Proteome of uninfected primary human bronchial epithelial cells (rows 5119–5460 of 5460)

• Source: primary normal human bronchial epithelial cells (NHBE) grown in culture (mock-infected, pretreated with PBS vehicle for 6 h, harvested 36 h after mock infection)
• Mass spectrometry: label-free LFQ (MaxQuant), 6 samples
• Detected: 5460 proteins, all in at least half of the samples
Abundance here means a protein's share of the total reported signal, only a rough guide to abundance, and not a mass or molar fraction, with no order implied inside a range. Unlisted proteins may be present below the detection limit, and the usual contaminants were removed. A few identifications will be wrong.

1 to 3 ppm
symbol,protein_name
ABCB6,ATP-binding cassette sub-family B member 6
ABCC4,ATP-binding cassette sub-family C member 4
ACAD11,Acyl-CoA dehydrogenase family member 11
ACKR3,Atypical chemokine receptor 3
ACTR5,Actin-related protein 5
ADARB1,Double-stranded RNA-specific editase 1
AKAP1,"A-kinase anchor protein 1, mitochondrial"
ALG6,"Dolichyl pyrophosphate Man9GlcNAc2 alpha-1,3-glucosyltransferase"
ANAPC5,Anaphase-promoting complex subunit 5
ANKRD35,Ankyrin repeat domain-containing protein 35
ANPEP,Aminopeptidase N
APC,Adenomatous polyposis coli protein
APOE,Apolipoprotein E
ARAP2,"Arf-GAP with Rho-GAP domain, ANK repeat and PH domain-containing protein 2"
ARID1B,AT-rich interactive domain-containing protein 1B
ARIH2,E3 ubiquitin-protein ligase ARIH2
ATP13A2,Polyamine-transporting ATPase 13A2
ATP13A3,Polyamine-transporting ATPase 13A3
ATP6V0A2,V-type proton ATPase 116 kDa subunit a 2
B3GNT2,"N-acetyllactosaminide beta-1,3-N-acetylglucosaminyltransferase 2"
BAG2,BAG family molecular chaperone regulator 2
BAG4,BAG family molecular chaperone regulator 4
BAZ1B,Tyrosine-protein kinase BAZ1B
BCAS3,BCAS3 microtubule associated cell migration factor
BCL7A/BCL7B,B-cell CLL/lymphoma 7 protein family member A
BLTP3B,Bridge-like lipid transfer protein family member 3B
BORCS5,BLOC-1-related complex subunit 5
BTBD9,BTB/POZ domain-containing protein 9
C1GALT1C1,C1GALT1-specific chaperone 1
C4A/C4B,Complement C4-A
C5orf22,UPF0489 protein C5orf22
CADM4,Cell adhesion molecule 4
CALB1,Calbindin
CASP2,Caspase-2
CCDC137,Coiled-coil domain-containing protein 137
CD55,Complement decay-accelerating factor
CD99L2,CD99 antigen-like protein 2
CDC23,Cell division cycle protein 23 homolog
CDIPT,CDP-diacylglycerol--inositol 3-phosphatidyltransferase
CDKAL1,Threonylcarbamoyladenosine tRNA methylthiotransferase
CELF2,CUGBP Elav-like family member 2
CHMP5,Charged multivesicular body protein 5
CIAO2A,Cytosolic iron-sulfur assembly component 2A
CIB1,Calcium and integrin-binding protein 1
CIC,Protein capicua homolog
CLMN,Calmin
CLTCL1,Clathrin heavy chain 2
CNPY4,Protein canopy homolog 4
COIL,Coilin
COMMD6,COMM domain-containing protein 6
COX11,"Cytochrome c oxidase assembly protein COX11, mitochondrial"
CRCP,DNA-directed RNA polymerase III subunit RPC9
CTU1,Cytoplasmic tRNA 2-thiolation protein 1
CUSTOS,Protein CUSTOS
DEF8,Differentially expressed in FDCP 8 homolog
DFFB,DNA fragmentation factor subunit beta
DHRS11,Dehydrogenase/reductase SDR family member 11
DNAJC17,DnaJ homolog subfamily C member 17
DRAM2,DNA damage-regulated autophagy modulator protein 2
DRAP1,Dr1-associated corepressor
DTWD1,tRNA-uridine aminocarboxypropyltransferase 1
ECD,Protein ecdysoneless homolog
EDIL3,EGF-like repeat and discoidin I-like domain-containing protein 3
ENC1,Ectoderm-neural cortex protein 1
ENTPD5,Nucleoside diphosphate phosphatase ENTPD5
ERBB3,Receptor tyrosine-protein kinase erbB-3
ERCC4,DNA repair endonuclease XPF
ERICH1,Glutamate-rich protein 1
ERRFI1,ERBB receptor feedback inhibitor 1
ESF1,ESF1 homolog
EXT1,Exostosin-1
EXTL3,Exostosin-like 3
EYA3,Protein phosphatase EYA3
FAM120B,Constitutive coactivator of peroxisome proliferator-activated receptor gamma
FAM168B,Myelin-associated neurite-outgrowth inhibitor
FAM32A,Protein FAM32A
FARS2,"Phenylalanine--tRNA ligase, mitochondrial"
FBLN1,Fibulin-1
FCSK,L-fucose kinase
FEM1B,Protein fem-1 homolog B
FERRY3,Ferry endosomal RAB5 effector complex subunit 3
FIBP,Acidic fibroblast growth factor intracellular-binding protein
FOXJ3,Forkhead box protein J3
FOXK2,Forkhead box protein K2
FUNDC2,FUN14 domain-containing protein 2
FURIN,Furin
GALNT4,Polypeptide N-acetylgalactosaminyltransferase 4
GATC,"Glutamyl-tRNA(Gln) amidotransferase subunit C, mitochondrial"
GIGYF1,GRB10-interacting GYF protein 1
GLIPR2,Golgi-associated plant pathogenesis-related protein 1
GLT8D1,Glycosyltransferase 8 domain-containing protein 1
GNPTAB,N-acetylglucosamine-1-phosphotransferase subunits alpha/beta
GPN2,GPN-loop GTPase 2
GPNMB,Transmembrane glycoprotein NMB
GRAMD1A,Protein Aster-A
GSPT2,Eukaryotic peptide chain release factor GTP-binding subunit ERF3B
GUSB,Beta-glucuronidase
HAUS1,HAUS augmin-like complex subunit 1
HAUS2,HAUS augmin-like complex subunit 2
HEATR6,HEAT repeat-containing protein 6
HERC2,E3 ubiquitin-protein ligase HERC2
HERPUD2,Homocysteine-responsive endoplasmic reticulum-resident ubiquitin-like domain member 2 protein
HSCB,Iron-sulfur cluster co-chaperone protein HscB
HSD17B8,(3R)-3-hydroxyacyl-CoA dehydrogenase
HSPA13,Heat shock 70 kDa protein 13
IDUA,Alpha-L-iduronidase
IFFO2,Intermediate filament family orphan 2
IGFL1,Insulin growth factor-like family member 1
IGSF8,Immunoglobulin superfamily member 8
IL4R,Interleukin-4 receptor subunit alpha
INAVA,Innate immunity activator protein
INPP1,Inositol polyphosphate 1-phosphatase
INSR,Insulin receptor
INTS1,Integrator complex subunit 1
INTS9,Integrator complex subunit 9
IQSEC1,IQ motif and SEC7 domain-containing protein 1
ISOC1,Isochorismatase domain-containing protein 1
ISY1,Pre-mRNA-splicing factor ISY1 homolog
KANK4,KN motif and ankyrin repeat domain-containing protein 4
KAT8,Histone acetyltransferase KAT8
KATNA1,Katanin p60 ATPase-containing subunit A1
KIFAP3,Kinesin-associated protein 3
KLHDC10,Kelch domain-containing protein 10
KLHL22,Kelch-like protein 22
KRI1,Protein KRI1 homolog
LARP1B,La-related protein 1B
LARP6,La-related protein 6
LDAH,Lipid droplet-associated hydrolase
LIPE,Hormone-sensitive lipase
LONP2,"Lon protease homolog 2, peroxisomal"
LOXL2,Lysyl oxidase homolog 2
LRRC41,Leucine-rich repeat-containing protein 41
LRRC8D,Volume-regulated anion channel subunit LRRC8D
LYPD5,Ly6/PLAUR domain-containing protein 5
MACROD1,ADP-ribose glycohydrolase MACROD1
MAGI1,"Membrane-associated guanylate kinase, WW and PDZ domain-containing protein 1"
MARVELD2,MARVEL domain-containing protein 2
MCOLN1,Mucolipin-1
MED24,Mediator of RNA polymerase II transcription subunit 24
MED25,Mediator of RNA polymerase II transcription subunit 25
MED28,Mediator of RNA polymerase II transcription subunit 28
METTL16,RNA N(6)-adenosine-methyltransferase METTL16
MEX3D,RNA-binding protein MEX3D
MFAP5,Microfibrillar-associated protein 5
MKNK2,MAP kinase-interacting serine/threonine-protein kinase 2
MME,Neprilysin
MRC2,C-type mannose receptor 2
MSLN,Mesothelin
MTA1,Metastasis-associated protein MTA1
MUC20,Mucin-20
MX1,Interferon-induced GTP-binding protein Mx1
MYCBP2,E3 ubiquitin-protein ligase MYCBP2
NBN,Nibrin
NDFIP2,NEDD4 family-interacting protein 2
NDUFAF6,"NADH dehydrogenase (ubiquinone) complex I, assembly factor 6"
NDUFS7,"NADH dehydrogenase [ubiquinone] iron-sulfur protein 7, mitochondrial"
NECAP1,Adaptin ear-binding coat-associated protein 1
NFIB,Nuclear factor 1 B-type
NKIRAS2,NF-kappa-B inhibitor-interacting Ras-like protein 2
NLE1,Notchless protein homolog 1
NME4,"Nucleoside diphosphate kinase, mitochondrial"
NOM1,Nucleolar MIF4G domain-containing protein 1
NRP2,Neuropilin-2
NSUN5P2/NSUN5/NSUN5P1,Putative methyltransferase NSUN5C
NTN4,Netrin-4
NYNRIN,Protein NYNRIN
OGFOD3,2-oxoglutarate and iron-dependent oxygenase domain-containing protein 3
ORC4,Origin recognition complex subunit 4
OSMR,Oncostatin-M-specific receptor subunit beta
PAK1IP1,p21-activated protein kinase-interacting protein 1
PAX9,Paired box protein Pax-9
PCCB,"Propionyl-CoA carboxylase beta chain, mitochondrial"
PCF11,Pre-mRNA cleavage complex 2 protein Pcf11
PDCD2L,Programmed cell death protein 2-like
PDE7A,"High affinity 3',5'-cyclic-AMP phosphodiesterase 7A"
PDSS2,All trans-polyprenyl-diphosphate synthase PDSS2
PEX6,Peroxisomal ATPase PEX6
PGLYRP4,Peptidoglycan recognition protein 4
PHAF1,Phagosome assembly factor 1
PHF14,PHD finger protein 14
PHYH,"Phytanoyl-CoA dioxygenase, peroxisomal"
PLAT,Tissue-type plasminogen activator
PLEKHA7,Pleckstrin homology domain-containing family A member 7
PLPP1,Phospholipid phosphatase 1
PM20D2,Xaa-Arg dipeptidase
POLB,DNA polymerase beta
POLR2D,DNA-directed RNA polymerase II subunit RPB4
POLR2G,DNA-directed RNA polymerase II subunit RPB7
POMP,Proteasome maturation protein
POSTN,Periostin
PPCDC,Phosphopantothenoylcysteine decarboxylase
PPIL2,RING-type E3 ubiquitin-protein ligase PPIL2
PPP1R13B,Apoptosis-stimulating of p53 protein 1
PRB2/PRB1,Basic salivary proline-rich protein 2
PRPF38B,Pre-mRNA-splicing factor 38B
RAB7B,Ras-related protein Rab-7b
RASSF5,Ras association domain-containing protein 5
RBCK1,RanBP-type and C3HC4-type zinc finger-containing protein 1
RBM19,Probable RNA-binding protein 19
RHBDD2,Rhomboid domain-containing protein 2
RHBDF1,Inactive rhomboid protein 1
RHOB,Rho-related GTP-binding protein RhoB
RHOT1,Mitochondrial Rho GTPase 1
RIDA,2-iminobutanoate/2-iminopropanoate deaminase
RINT1,RAD50-interacting protein 1
RNF10,E3 ubiquitin-protein ligase RNF10
RPAP2,Putative RNA polymerase II subunit B1 CTD phosphatase RPAP2
RUNX1,Runt-related transcription factor 1
SAV1,Protein salvador homolog 1
SEMA3A,Semaphorin-3A
SESN2,Sestrin-2
SFXN4,Sideroflexin-4
SGMS2,Phosphatidylcholine:ceramide cholinephosphotransferase 2
SGPP1,Sphingosine-1-phosphate phosphatase 1
SGSH,N-sulphoglucosamine sulphohydrolase
SH3TC1,SH3 domain and tetratricopeptide repeat-containing protein 1
SH3YL1,SH3 domain-containing YSC84-like protein 1
SLC2A9,"Solute carrier family 2, facilitated glucose transporter member 9"
SMOC1,SPARC-related modular calcium-binding protein 1
SNX11,Sorting nexin-11
SNX24,Sorting nexin-24
SOS2,Son of sevenless homolog 2
SRBD1,S1 RNA-binding domain-containing protein 1
SRFBP1,Serum response factor-binding protein 1
STEAP4,Metalloreductase STEAP4
SUOX,"Sulfite oxidase, mitochondrial"
TAF4,Transcription initiation factor TFIID subunit 4
TARS3,"Threonine--tRNA ligase 2, cytoplasmic"
TATDN3,Deoxyribonuclease TATDN3
TBCC,Tubulin-specific chaperone C
TCF12/TCF4,Transcription factor 12
TCP11L2,T-complex protein 11-like protein 2
TERF2IP,Telomeric repeat-binding factor 2-interacting protein 1
TGFB2,Transforming growth factor beta-2 proprotein
TGFBR2,TGF-beta receptor type-2
THNSL1,Threonine synthase-like 1
TIMM10B,Mitochondrial import inner membrane translocase subunit Tim10 B
TIMM13,Mitochondrial import inner membrane translocase subunit Tim13
TM7SF3,Transmembrane 7 superfamily member 3
TMEM120A,Transmembrane protein 120A
TMEM131,Transmembrane protein 131
TMEM259,Membralin
TOGARAM1,TOG array regulator of axonemal microtubules protein 1
TOX4/TOX3,TOX high mobility group box family member 4
TPPP,Tubulin polymerization-promoting protein
TRIM11/TRIM68,E3 ubiquitin-protein ligase TRIM11
TRRAP,Transformation/transcription domain-associated protein
TRUB1,Pseudouridylate synthase TRUB1
TTC38,Tetratricopeptide repeat protein 38
TTC39B,Tetratricopeptide repeat protein 39B
TTL,Tubulin--tyrosine ligase
UBA7,Ubiquitin-like modifier-activating enzyme 7
UBXN2A,UBX domain-containing protein 2A
UGGT2,UDP-glucose:glycoprotein glucosyltransferase 2
UNC119,Protein unc-119 homolog A
UPK1B,Uroplakin-1b
UQCC4,Ubiquinol-cytochrome c reductase complex assembly factor 4
USP30,Ubiquitin carboxyl-terminal hydrolase 30
VAMP2,Vesicle-associated membrane protein 2
VAMP7,Vesicle-associated membrane protein 7
VHL,von Hippel-Lindau disease tumor suppressor
WDR45,WD repeat domain phosphoinositide-interacting protein 4
WIZ,Protein Wiz
XPR1,Solute carrier family 53 member 1
ZC3H12A/ZC3H12C,Endoribonuclease ZC3H12A
ZFYVE26,Zinc finger FYVE domain-containing protein 26
ZFYVE9,Zinc finger FYVE domain-containing protein 9
ZNF316,Zinc finger protein 316
ZNF800,Zinc finger protein 800

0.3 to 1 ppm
gene_name,protein_name
ADAP1,Arf-GAP with dual PH domain-containing protein 1
ADSS1,Adenylosuccinate synthetase isozyme 1
ANKIB1,Ankyrin repeat and IBR domain-containing protein 1
ARHGEF4,Rho guanine nucleotide exchange factor 4
ARL2,ADP-ribosylation factor-like protein 2
ATG4B,Cysteine protease ATG4B
ATRX,Transcriptional regulator ATRX
B4GALT3,"Beta-1,4-galactosyltransferase 3"
C17orf75,Protein Njmu-R1
C2orf76,UPF0538 protein C2orf76
CLK1,Dual specificity protein kinase CLK1
COQ5,"2-methoxy-6-polyprenyl-1,4-benzoquinol methylase, mitochondrial"
COQ6,"Ubiquinone biosynthesis monooxygenase COQ6, mitochondrial"
DAB2,Disabled homolog 2
DAXX,Death domain-associated protein 6
DDX19B,ATP-dependent RNA helicase DDX19B
DENND4A,C-myc promoter-binding protein
ELP4,Elongator complex protein 4
ETNK1,Ethanolamine kinase 1
FAM168A,Protein FAM168A
FAM241A,Uncharacterized protein FAM241A
FBXL15,F-box/LRR-repeat protein 15
FBXO42,F-box only protein 42
FN3K,Fructosamine-3-kinase
FRK,Tyrosine-protein kinase FRK
GJB4,Gap junction beta-4 protein
HAUS5,HAUS augmin-like complex subunit 5
HBEGF,Proheparin-binding EGF-like growth factor
HECA,Headcase protein homolog
IFIT1,Antiviral innate immune response effector IFIT1
ITGB7,Integrin beta-7
KIF23,Kinesin-like protein KIF23
LMTK2,Serine/threonine-protein kinase LMTK2
LSP1,Lymphocyte-specific protein 1
LTBP2,Latent-transforming growth factor beta-binding protein 2
MCAT,"Malonyl-CoA-acyl carrier protein transacylase, mitochondrial"
MPHOSPH8,M-phase phosphoprotein 8
MRPL52,Large ribosomal subunit protein mL52
NACAD,NAC-alpha domain-containing protein 1
NOP14,Nucleolar protein 14
OSGEPL1,"tRNA N6-adenosine threonylcarbamoyltransferase, mitochondrial"
PGPEP1,Pyroglutamyl-peptidase 1
PITPNM3,Membrane-associated phosphatidylinositol transfer protein 3
PLSCR1,Phospholipid scramblase 1
POLA2,DNA polymerase alpha subunit B
PRR12,Proline-rich protein 12
PTPRG,Receptor-type tyrosine-protein phosphatase gamma
R3HCC1,R3H and coiled-coil domain-containing protein 1
RACGAP1,Rac GTPase-activating protein 1
RAPGEF6,Rap guanine nucleotide exchange factor 6
RDH12,Retinol dehydrogenase 12
RIT1,GTP-binding protein Rit1
RUBCN,Run domain Beclin-1-interacting and cysteine-rich domain-containing protein
S100A3,Protein S100-A3
SBF2,Myotubularin-related protein 13
SETDB1,Histone-lysine N-methyltransferase SETDB1
SLC4A2,Anion exchange protein 2
SNX21,Sorting nexin-21
ST3GAL1/ST3GAL2,"CMP-N-acetylneuraminate-beta-galactosamide-alpha-2,3-sialyltransferase 1"
TMEM62,Transmembrane protein 62
TNFAIP8L3,Tumor necrosis factor alpha-induced protein 8-like protein 3
TRIM24,Transcription intermediary factor 1-alpha
TRMT10A,tRNA methyltransferase 10 homolog A
TTC19,"Tetratricopeptide repeat protein 19, mitochondrial"
TYK2,Non-receptor tyrosine-protein kinase TYK2
UBTD2,Ubiquitin domain-containing protein 2
VEZT,Vezatin
VKORC1L1,Vitamin K epoxide reductase complex subunit 1-like protein 1
ZNF346,Zinc finger protein 346

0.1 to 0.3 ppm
symbol,description
ALDH1L2,Mitochondrial 10-formyltetrahydrofolate dehydrogenase
COPRS,Coordinator of PRMT5 and differentiation stimulator
EPDR1,Mammalian ependymin-related protein 1
GDPGP1,GDP-D-glucose phosphorylase 1